Q3TV85 – Ras-related protein Rab-34 in Mus musculus

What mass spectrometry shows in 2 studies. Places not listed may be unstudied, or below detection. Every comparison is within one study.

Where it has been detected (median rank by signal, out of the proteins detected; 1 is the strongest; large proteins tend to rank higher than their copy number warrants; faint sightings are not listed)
tendon: rank 1200 of 2300 (1 study)
somites: rank 4200 of 7500 (1 study)
posterior presomitic mesoderm: rank 4500 of 7400 (1 study)
anterior presomitic mesoderm: rank 4500 of 7500 (1 study)